Sigma non-opioid intracellular receptor 1 (SIGMAR1) in Gallus gallus

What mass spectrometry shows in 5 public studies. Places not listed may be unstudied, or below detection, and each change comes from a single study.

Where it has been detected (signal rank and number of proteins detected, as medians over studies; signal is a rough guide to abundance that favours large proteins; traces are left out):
liver | rank 2300 of 5300 (1 study)
chondrogenic micromass culture | rank 3000 of 5900 (1 study)
midbrain | rank 3400 of 5800 (1 study)
brain | rank 4100 of 6300 (1 study)

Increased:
day 15 vs day 1 of chondrogenic culture [chondrogenic micromass cultures from chicken embryonic limb bud chondroprogenitor cells]: 2.7× (n=3)
day 6 vs day 1 of chondrogenic culture [chondrogenic micromass cultures from chicken embryonic limb bud chondroprogenitor cells]: 2.1× (n=3)

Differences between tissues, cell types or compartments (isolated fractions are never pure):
migrasomes (collagen) vs cell body [Gallus gallus embryo cells]: 2.2× higher (n=3)